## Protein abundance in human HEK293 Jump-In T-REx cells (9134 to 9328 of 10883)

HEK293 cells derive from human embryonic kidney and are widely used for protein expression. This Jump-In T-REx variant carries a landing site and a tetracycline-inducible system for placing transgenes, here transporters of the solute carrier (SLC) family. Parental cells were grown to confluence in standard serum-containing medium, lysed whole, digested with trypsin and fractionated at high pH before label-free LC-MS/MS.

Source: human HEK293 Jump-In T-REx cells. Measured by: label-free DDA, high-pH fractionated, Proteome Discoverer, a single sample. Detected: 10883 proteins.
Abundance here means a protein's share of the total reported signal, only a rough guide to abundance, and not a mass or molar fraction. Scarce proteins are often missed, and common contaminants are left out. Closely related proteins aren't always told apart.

9134. SERPINE2 Glia-derived nexin	0.99 ppm
9135. VWA1 von Willebrand factor A domain-containing protein 1	0.99 ppm
9136. SPRY1 Protein sprouty homolog 1	0.99 ppm
9137. ZNF773 Zinc finger protein 773	0.99 ppm
9138. SLC25A35 Solute carrier family 25 member 35	0.99 ppm
9139. CNTFR Ciliary neurotrophic factor receptor subunit alpha	0.99 ppm
9140. ZNF77 Zinc finger protein 77	0.98 ppm
9141. GAS6 Growth arrest-specific protein 6	0.98 ppm
9142. FBN1 Fibrillin-1	0.98 ppm
9143. CHST7 Carbohydrate sulfotransferase 7	0.98 ppm
9144. ITGA9 Integrin alpha-9	0.98 ppm
9145. EEIG2 EEIG family member 2	0.98 ppm
9146. CD302 CD302 antigen	0.98 ppm
9147. TRIB3 Tribbles homolog 3	0.98 ppm
9148. EMILIN1 EMILIN-1	0.98 ppm
9149. USP18 Ubl carboxyl-terminal hydrolase 18	0.98 ppm
9150. TRIM7 E3 ubiquitin-protein ligase TRIM7	0.98 ppm
9151. SLC9A8 Sodium/hydrogen exchanger 8	0.98 ppm
9152. CLOCK Circadian locomoter output cycles protein kaput	0.97 ppm
9153. EPB41L4A Band 4.1-like protein 4A	0.97 ppm
9154. MSLN Mesothelin	0.97 ppm
9155. LPAR1 Lysophosphatidic acid receptor 1	0.97 ppm
9156. AMN1 Protein AMN1 homolog	0.97 ppm
9157. SLC35A5 UDP-sugar transporter protein SLC35A5	0.97 ppm
9158. ZNF551 Zinc finger protein 551	0.97 ppm
9159. CEP104 Centrosomal protein of 104 kDa	0.97 ppm
9160. ACBD4 Acyl-CoA-binding domain-containing protein 4	0.96 ppm
9161. ATP2C2 Calcium-transporting ATPase type 2C member 2	0.96 ppm
9162. ALG12 Dol-P-Man:Man(7)GlcNAc(2)-PP-Dol alpha-1,6-mannosyltransferase	0.96 ppm
9163. ABLIM2 Actin-binding LIM protein 2	0.96 ppm
9164. TMEM161A Transmembrane protein 161A	0.96 ppm
9165. TMEM104 Transmembrane protein 104	0.96 ppm
9166. SANBR SANT and BTB domain regulator of class switch recombination	0.96 ppm
9167. FAM89A Protein FAM89A	0.96 ppm
9168. TMCO4 Transmembrane and coiled-coil domain-containing protein 4	0.96 ppm
9169. CENPX Centromere protein X	0.96 ppm
9170. HLA-DRA HLA class II histocompatibility antigen, DR alpha chain	0.96 ppm
9171. PIF1 ATP-dependent DNA helicase PIF1	0.96 ppm
9172. JPH2 Junctophilin-2	0.96 ppm
9173. SPTLC3 Serine palmitoyltransferase 3	0.96 ppm
9174. COL26A1 Collagen alpha-1(XXVI) chain	0.95 ppm
9175. USP46 Ubiquitin carboxyl-terminal hydrolase 46	0.95 ppm
9176. HACD1 Very-long-chain (3R)-3-hydroxyacyl-CoA dehydratase 1	0.95 ppm
9177. CMTM6 CKLF-like MARVEL transmembrane domain-containing protein 6	0.95 ppm
9178. UBXN10 UBX domain-containing protein 10	0.95 ppm
9179. NEU3 Sialidase-3	0.95 ppm
9180. HLA-DPA1 HLA class II histocompatibility antigen, DP alpha 1 chain	0.95 ppm
9181. SYNPO Synaptopodin	0.95 ppm
9182. SYTL2 Synaptotagmin-like protein 2	0.95 ppm
9183. HMGXB3 HMG domain-containing protein 3	0.95 ppm
9184. TGFB2 Transforming growth factor beta-2 proprotein	0.95 ppm
9185. USP53 Ubiquitin carboxyl-terminal hydrolase 53	0.95 ppm
9186. ZBTB39 Zinc finger and BTB domain-containing protein 39	0.95 ppm
9187. ZNF254 Zinc finger protein 254	0.95 ppm
9188. RIPK3 Receptor-interacting serine/threonine-protein kinase 3	0.95 ppm
9189. TLCD1 TLC domain-containing protein 1	0.95 ppm
9190. PARVB Beta-parvin	0.95 ppm
9191. ABHD18 Protein ABHD18	0.95 ppm
9192. SERPINA5 Plasma serine protease inhibitor	0.94 ppm
9193. NOS3 Nitric oxide synthase 3	0.94 ppm
9194. MTRFR Mitochondrial translation release factor in rescue	0.94 ppm
9195. TFCP2L1 Transcription factor CP2-like protein 1	0.94 ppm
9196. BOK Bcl-2-related ovarian killer protein	0.94 ppm
9197. TRIM46 Tripartite motif-containing protein 46	0.94 ppm
9198. TGDS dTDP-D-glucose 4,6-dehydratase	0.94 ppm
9199. ZNF589 Zinc finger protein 589	0.94 ppm
9200. CCDC61 Centrosomal protein CCDC61	0.94 ppm
9201. GREB1 Protein GREB1	0.94 ppm
9202. NEK2 Serine/threonine-protein kinase Nek2	0.94 ppm
9203. ZNF70 Zinc finger protein 70	0.94 ppm
9204. RAB25 Ras-related protein Rab-25	0.93 ppm
9205. B4GALT5 Beta-1,4-galactosyltransferase 5	0.93 ppm
9206. TLCD3A TLC domain-containing protein 3A	0.93 ppm
9207. CAPN10 Calpain-10	0.93 ppm
9208. XK Endoplasmic reticulum membrane adapter protein XK	0.93 ppm
9209. GBP3 Guanylate-binding protein 3	0.93 ppm
9210. CBLC E3 ubiquitin-protein ligase CBL-C	0.93 ppm
9211. USP12 Ubiquitin carboxyl-terminal hydrolase 12	0.93 ppm
9212. ONECUT2 One cut domain family member 2	0.93 ppm
9213. TMTC2 Protein O-mannosyl-transferase TMTC2	0.93 ppm
9214. SOBP Sine oculis-binding protein homolog	0.93 ppm
9215. ADGRV1 Adhesion G-protein coupled receptor V1	0.93 ppm
9216. TMTC4 Protein O-mannosyl-transferase TMTC4	0.93 ppm
9217. MIPOL1 Mirror-image polydactyly gene 1 protein	0.93 ppm
9218. ZMAT5 Zinc finger matrin-type protein 5	0.93 ppm
9219. RELN Reelin	0.92 ppm
9220. PBX3 Pre-B-cell leukemia transcription factor 3	0.92 ppm
9221. ZNF260 Zinc finger protein 260	0.92 ppm
9222. TULP3 Tubby-related protein 3	0.92 ppm
9223. SMAD9 Mothers against decapentaplegic homolog 9	0.92 ppm
9224. OASL 2'-5'-oligoadenylate synthase-like protein	0.92 ppm
9225. ATP6V0D2 V-type proton ATPase subunit d 2	0.92 ppm
9226. ZNF543 Zinc finger protein 543	0.92 ppm
9227. TRIM59 Tripartite motif-containing protein 59	0.92 ppm
9228. AMER1 APC membrane recruitment protein 1	0.92 ppm
9229. PELI1 E3 ubiquitin-protein ligase pellino homolog 1	0.92 ppm
9230. PCDHGB5 Protocadherin gamma-B5	0.91 ppm
9231. EPHB1 Ephrin type-B receptor 1	0.91 ppm
9232. APOBEC3G DNA dC->dU-editing enzyme APOBEC-3G	0.91 ppm
9233. TANGO2 Transport and Golgi organization protein 2 homolog	0.91 ppm
9234. ZFX Zinc finger X-chromosomal protein	0.91 ppm
9235. KICS2 KICSTOR subunit 2	0.91 ppm
9236. JMJD7 Bifunctional peptidase and (3S)-lysyl hydroxylase JMJD7	0.91 ppm
9237. ABHD14A Protein ABHD14A	0.91 ppm
9238. ATP10B Phospholipid-transporting ATPase VB	0.91 ppm
9239. ALG8 Dolichyl pyrophosphate Glc1Man9GlcNAc2 alpha-1,3-glucosyltransferase	0.91 ppm
9240. CRYM Ketimine reductase mu-crystallin	0.91 ppm
9241. RFX2 DNA-binding protein RFX2	0.91 ppm
9242. DNAL4 Dynein axonemal light chain 4	0.91 ppm
9243. SP140L Nuclear body protein SP140-like protein	0.91 ppm
9244. CCNE1 G1/S-specific cyclin-E1	0.91 ppm
9245. PGPEP1 Pyroglutamyl-peptidase 1	0.91 ppm
9246. AP3B2 AP-3 complex subunit beta-2	0.91 ppm
9247. CERK Ceramide kinase	0.9 ppm
9248. RNF166 E3 ubiquitin-protein ligase RNF166	0.9 ppm
9249. TEAD3 Transcriptional enhancer factor TEF-5	0.9 ppm
9250. SLC66A2 Solute carrier family 66 member 2	0.9 ppm
9251. E2F8 Transcription factor E2F8	0.9 ppm
9252. PRODH Proline dehydrogenase 1, mitochondrial	0.9 ppm
9253. PLP1 Myelin proteolipid protein	0.9 ppm
9254. CGRRF1 Cell growth regulator with RING finger domain protein 1	0.9 ppm
9255. SLC25A28 Mitoferrin-2	0.9 ppm
9256. NGFR Tumor necrosis factor receptor superfamily member 16	0.89 ppm
9257. NPDC1 Neural proliferation differentiation and control protein 1	0.89 ppm
9258. EFNA5 Ephrin-A5	0.89 ppm
9259. PRTFDC1 Phosphoribosyltransferase domain-containing protein 1	0.89 ppm
9260. SLC45A3 Solute carrier family 45 member 3	0.89 ppm
9261. IFTAP Intraflagellar transport-associated protein	0.89 ppm
9262. MAFG Transcription factor MafG	0.89 ppm
9263. KATNIP Katanin-interacting protein	0.89 ppm
9264. SGK1 Serine/threonine-protein kinase Sgk1	0.89 ppm
9265. CDC42EP3 Cdc42 effector protein 3	0.89 ppm
9266. IRF4 Interferon regulatory factor 4	0.89 ppm
9267. UBL3 Ubiquitin-like protein 3	0.89 ppm
9268. BRSK1 Serine/threonine-protein kinase BRSK1	0.89 ppm
9269. KIAA0513 Uncharacterized protein KIAA0513	0.89 ppm
9270. OCA2 P protein	0.89 ppm
9271. TMEM129 E3 ubiquitin-protein ligase TM129	0.89 ppm
9272. ACSBG1 Long-chain-fatty-acid--CoA ligase ACSBG1	0.88 ppm
9273. CDHR5 Cadherin-related family member 5	0.88 ppm
9274. TRO Trophinin	0.88 ppm
9275. SLC4A11 Solute carrier family 4 member 11	0.88 ppm
9276. ELOVL1 Very long chain fatty acid elongase 1	0.88 ppm
9277. KIF27 Kinesin-like protein KIF27	0.88 ppm
9278. BAIAP2L2 BAR/IMD domain-containing adapter protein 2-like 2	0.88 ppm
9279. CDK11A Cyclin-dependent kinase 11A	0.88 ppm
9280. ZNF532 Zinc finger protein 532	0.88 ppm
9281. ZNF33A Zinc finger protein 33A	0.88 ppm
9282. CCDC152 Coiled-coil domain-containing protein 152	0.88 ppm
9283. DDR2 Discoidin domain-containing receptor 2	0.88 ppm
9284. TPGS2 Tubulin polyglutamylase complex subunit 2	0.88 ppm
9285. GLS2 Glutaminase liver isoform, mitochondrial	0.87 ppm
9286. QPCT Glutaminyl-peptide cyclotransferase	0.87 ppm
9287. SDHC Succinate dehydrogenase cytochrome b560 subunit, mitochondrial	0.87 ppm
9288. FOXG1 Forkhead box protein G1	0.87 ppm
9289. ZNF20 Zinc finger protein 20	0.87 ppm
9290. DUSP10 Dual specificity protein phosphatase 10	0.87 ppm
9291. TRIM23 E3 ubiquitin-protein ligase TRIM23	0.87 ppm
9292. FAM219B Protein FAM219B	0.87 ppm
9293. PLTP Phospholipid transfer protein	0.87 ppm
9294. ZNF100 Zinc finger protein 100	0.87 ppm
9295. MAB21L1 Putative nucleotidyltransferase MAB21L1	0.87 ppm
9296. KLHL29 Kelch-like protein 29	0.87 ppm
9297. BMAL1 Basic helix-loop-helix ARNT-like protein 1	0.87 ppm
9298. DNM3 Dynamin-3	0.87 ppm
9299. ATP6V1C2 V-type proton ATPase subunit C 2	0.87 ppm
9300. LMBR1 Limb region 1 protein homolog	0.87 ppm
9301. LNX1 E3 ubiquitin-protein ligase LNX	0.86 ppm
9302. GDF15 Growth/differentiation factor 15	0.86 ppm
9303. GSTO2 Glutathione S-transferase omega-2	0.86 ppm
9304. ZSCAN5A Zinc finger and SCAN domain-containing protein 5A	0.86 ppm
9305. CYP1A1 Cytochrome P450 1A1	0.86 ppm
9306. ZNF213 Zinc finger protein 213	0.86 ppm
9307. PAQR4 Progestin and adipoQ receptor family member 4	0.86 ppm
9308. GCH1 GTP cyclohydrolase 1	0.86 ppm
9309. SHFL Shiftless antiviral inhibitor of ribosomal frameshifting protein	0.86 ppm
9310. RGN Regucalcin	0.86 ppm
9311. SYT1 Synaptotagmin-1	0.85 ppm
9312. PRRG4 Transmembrane gamma-carboxyglutamic acid protein 4	0.85 ppm
9313. ORMDL1 ORM1-like protein 1	0.85 ppm
9314. TOGARAM1 TOG array regulator of axonemal microtubules protein 1	0.85 ppm
9315. CDC25A M-phase inducer phosphatase 1	0.85 ppm
9316. FZD1 Frizzled-1	0.85 ppm
9317. NRN1 Neuritin	0.85 ppm
9318. BBOX1 Gamma-butyrobetaine dioxygenase	0.85 ppm
9319. AIRIM AFG2-interacting ribosome maturation factor	0.85 ppm
9320. C19orf25 UPF0449 protein C19orf25	0.85 ppm
9321. NFE2L1 Endoplasmic reticulum membrane sensor NFE2L1	0.85 ppm
9322. AK5 Adenylate kinase isoenzyme 5	0.84 ppm
9323. RAI2 Retinoic acid-induced protein 2	0.84 ppm
9324. PLIN4 Perilipin-4	0.84 ppm
9325. PDGFRB Platelet-derived growth factor receptor beta	0.84 ppm
9326. IL13RA1 Interleukin-13 receptor subunit alpha-1	0.84 ppm
9327. HS3ST3A1 Heparan sulfate glucosamine 3-O-sulfotransferase 3A1	0.84 ppm
9328. DZIP1 Cilium assembly protein DZIP1	0.84 ppm